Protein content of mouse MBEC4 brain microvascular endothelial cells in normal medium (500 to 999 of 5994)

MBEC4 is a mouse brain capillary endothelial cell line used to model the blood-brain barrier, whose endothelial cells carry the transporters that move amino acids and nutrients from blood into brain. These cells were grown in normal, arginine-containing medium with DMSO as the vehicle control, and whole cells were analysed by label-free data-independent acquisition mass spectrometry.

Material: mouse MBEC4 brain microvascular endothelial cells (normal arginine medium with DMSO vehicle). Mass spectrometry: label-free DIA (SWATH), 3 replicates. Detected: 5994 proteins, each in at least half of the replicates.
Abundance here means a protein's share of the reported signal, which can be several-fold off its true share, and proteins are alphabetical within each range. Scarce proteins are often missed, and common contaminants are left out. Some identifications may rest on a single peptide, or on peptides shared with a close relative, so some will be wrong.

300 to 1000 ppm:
  Abce1
  Acin1
  Acot2
  Acp1
  Acsl3
  Actr1b/Actr1a
  Actr2
  Actr3
  Agps
  Akr1a1
  Aldh1a2/Aldh2
  Anxa4
  Ap2s1
  Arcn1
  Arf4
  Arl8a/Arl8b
  Atp5mg
  Atp5pb
  Atp5pd
  Atp6v1a
  Bcat1
  Bzw1
  C1qbp
  Cad
  Capns1/Capns2
  Capzb
  Casp6
  Cbx5
  Cdk2
  Clic4
  Cnbp
  Cnn2
  Copa
  Copb1
  Coro1c
  Cox6b1
  Cox7a2
  Ctps2/Ctps1
  Dazap1
  Dhfr
  Dhx15/Dhx8
  Eftud2
  Eif1b/Eif1
  Eif2s2
  Eif3a
  Eif3k
  Eif3l
  Eif4a3
  Eif4g1
  Eif5
  Elob
  Epb41l2
  Erp29
  Etf1
  Etfa
  Ewsr1
  FAM120A
  Fh
  Fkbp4
  G3bp1
  Get3
  Glud1
  Got1
  Gpi
  Gstm1
  Hadhb
  Hdlbp
  Hk1
  Hnrnpul2
  Hprt1
  Hyou1
  Idh3a
  Immt
  Inpp5f
  Iqgap1
  Itpa
  Kars1
  Lap3
  Lars1
  Lbr
  Lman2
  Lsm2
  Lsm3
  Map4
  Mapk1
  Mapre1
  Marcks
  Msh4
  Mtap
  Mtatp8
  Naa15
  Naxe
  Ndufa4
  Nfic
  Nolc1
  Nono
  Nudc
  Nup93
  Pafah1b1
  Pdap1
  Pdhb
  Pgls
  Plod2
  Ppfibp2/Ppfibp1
  Ppp1ca/Ppp1cb/Ppp1cc
  Ppp2ca/Ppp2cb
  Psip1
  Psma5
  Psma6
  Psmb2
  Psmb5
  Psmb7
  Psmc4
  Psmc5
  Psmd8
  Psme3
  Puf60
  Rab2b/Rab2a
  Rab6a
  Rars1
  Rpl37a
  Rpn2
  Rps29
  Rtn3
  Ruvbl1
  Ruvbl2
  Sae1
  Sar1a
  Sec61b
  Septin8/Septin11/Septin6
  Sf3b3
  Sgta
  Sh3bgrl
  Snd1
  Snrpd2
  Spr
  Ssr1
  Tln1
  Tmed10
  Top1
  Trip11
  Txndc5
  Txnl1
  Txnrd1
  Uba2
  Ube2k
  Ube2l3
  Ube2m
  Ubr4
  Ugdh
  Uqcrc2
  Uqcrq
  Usp14
  Vapa
  Vcl
  Vps26a
  Wdr91
  Ybx3
  Zyx

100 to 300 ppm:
  Aacs
  Abcf1
  Abcf2
  Acadl
  Acat1
  Acot13
  Acot7
  Adk
  Ahcyl1
  Ahnak2
  Ahsa1
  Aimp1
  Aimp2
  Akr1b8
  Akr1e2
  Alad
  Aldh18a1
  Anp32e
  Anxa7
  Ap2a2/Ap2a1
  Ap2b1/Ap1b1
  Ap2m1
  Apex1
  Arl3
  Arl6ip5
  Arpc1b
  Arpc2
  Ass1
  Atl3
  Atp11a
  Atp1b3
  Atp6v0d1
  Baz1b
  Bclaf1
  Blmh
  Bpnt1
  Brd2
  Bsg
  Btf3
  Bub3
  Cacybp
  Capn2
  Capza2/Capza1
  Casp3
  Cd63
  Cd9
  Cdc37
  Cdv3
  Ciapin1
  Cisd1
  Clta
  Cmpk1
  Cnn3
  Cnpy2
  Copb2
  Copg1
  Cops2
  Cops4
  Cops6
  Cops7a
  Cops8
  Cox5a
  Cpox
  Csnk2a1
  Csnk2b
  Csrp1
  Ctsb
  Ctsd
  Cul5
  Cuta
  Cyp51a1
  Dad1
  Dcps
  Dctn3
  Ddah1
  Ddb1
  Ddt
  Ddx1
  Ddx27
  Ddx46
  Ddx6
  Dhrs4
  Dnaja1
  Dnajc8
  Dnm1l
  Dpy30
  Dpysl3
  Drap1
  Drg2
  Dut
  Dync1h1
  Dync1li1
  Eci1
  Edc4
  Eif1ax
  Eif2a
  Eif3b
  Eif3c
  Eif3e
  Eif3f
  Eif3h
  Eif3i
  Eif3j1/Eif3j2
  Eif3m
  Eif4a2
  Ergic1
  Erlin1
  Esyt1
  Etfb
  Far1
  Farsb
  Fermt2
  Fkbp10
  Fkbp3
  Fmr1
  Fndc3b
  Fubp1
  Fv4
  Fxr1
  G6pdx/G6pd2
  Gart
  Gdi1
  Gfm1
  Glrx3
  Gmps
  Gna11
  Gnai2
  Gns
  Gsk3a/Gsk3b
  Gsr
  Gstp1
  Gtf3c4
  H1-0
  Hadh
  Hadha
  Hcfc1
  Hdac1
  Hnrnpa0
  Hsd17b10
  Hsd17b12
  Hsd17b4
  Hsd17b8
  Hsph1
  Ide
  Idh1
  Idi1
  Ilf2
  Ilf3/Strbp
  Impa1
  Ipo5
  Ipo7
  Ipo9
  Kpna4
  Lin7c
  Lman1
  Lonp1
  Lrpprc
  Lsm6
  Lsm7
  Mad2l1
  Magohb/Magoh
  Manf
  Maoa
  Mars1
  Matr3
  Mbnl1/Mbnl2
  Mesd
  Metap2
  Mlec
  Mrpl12
  Mtco2
  Mthfd2
  Mydgf
  Myg1
  Myh10/Myh14
  Myo1c
  Myof
  Naa10/Naa11
  Naa50
  Nampt
  Nans
  Ncapd2
  Ncstn
  Ndufa13
  Ndufa8
  Ndufs1
  Nes
  Nmt1
  Nnt
  Nob1
  Nop58
  Npc2
  Npepps
  Npm3
  Nras/Hras
  Nsfl1c
  Ogdh
  Ola1
  Orai3
  Ostf1
  Pabpc4
  Pacsin2
  Pafah1b2
  Pafah1b3
  Pak2
  Pbdc1
  Pc
  Pcmt1
  Pcnp
  Pdcd6ip
  Pdha1
  Pdxk
  Pfdn2
  Pfdn6
  Plaa
  Plod1
  Plp2
  Plpbp
  Plrg1
  Pls3
  Plxnb2
  Pmm2
  Ppih
  Ppm1g
  Prkacb/Prkaca
  Prkd2
  Prpf8
  Prpsap1
  Psma2
  Psmb3
  Psmc3
  Psmc6
  Psmd1
  Psmd11
  Psmd2
  Psmd3
  Psmd4
  Psmd5
  Psmd6
  Psmd7
  Psme1
  Ptrh2
  Purb
  Pycr2
  Rab14
  Rab21
  Raly
  Ranbp3
  Rangap1
  Rbbp4
  Rbm25
  Rbm39
  Rbm8a
  Rdx
  Rfc4
  Rfx1
  Rmdn2
  Rnaseh2a
  Rpa1
  Rpa2
  Rpl36a
  Rps24
  Rtcb
  RTRAF
  Safb/Safb2
  Samhd1
  Sap18
  Sar1b
  Sart1
  Sbds
  Sdha
  Sdhb
  Sec31a
  Serpinb6
  Sf1
  Sf3a1
  Sf3b2
  Slc1a5
  Slc25a11
  Slc38a2
  Slc4a2
  Smc2
  Snrnp200
  Snrpa
  Snrpa1
  Snrpe
  Snrpf
  Snx3
  Snx9
  Srrm2
  Srrt
  Srsf10
  Srsf5
  Ssrp1
  Strap
  Sucla2
  Suclg1
  Sugt1
  Sun2
  Supt16h
  Taf1
  Tbc1d15
  Tbca
  Tcerg1
  Thrap3
  Timm8a1
  Tiprl
  Tm9sf3
  Tmed7
  Tmed9
  Tmem43
  Tmod3
  Tmtc3
  Tmx1
  Tmx3
  Tnpo1
  Top2a
  Tpp2
  Tra2b
  Tsc2
  Twf1
  Txndc12
  Uap1l1
  Ubqln2
  Uchl4/Uchl3
  Ufm1
  Umps
  Upf1
  Uqcrb
  Uqcrfs1
  Uso1
  Usp5
  Usp9x
  Vapb
  Vma21
  Wars1
  Xpo1
  Xpo5
  Xpot
  Ykt6
  Znf207